KPHS_18350 (Enzyme) in Klebsiella pneumoniae [A0A0H3GMC6]

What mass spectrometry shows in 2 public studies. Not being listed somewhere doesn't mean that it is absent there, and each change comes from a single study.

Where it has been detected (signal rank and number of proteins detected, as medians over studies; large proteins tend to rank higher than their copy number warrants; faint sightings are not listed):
cultured cells [rank 920 of 1900 (2 studies, 420 to 1400)]

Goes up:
Klebsiella pneumoniae cultured in LB medium to early stationary phase | oxaborole-resistant mutant 2 vs wild type | 1.8-fold (n=4)
Klebsiella pneumoniae cultured in LB medium to early stationary phase | oxaborole-resistant mutant 5 vs wild type | 1.6-fold (n=4)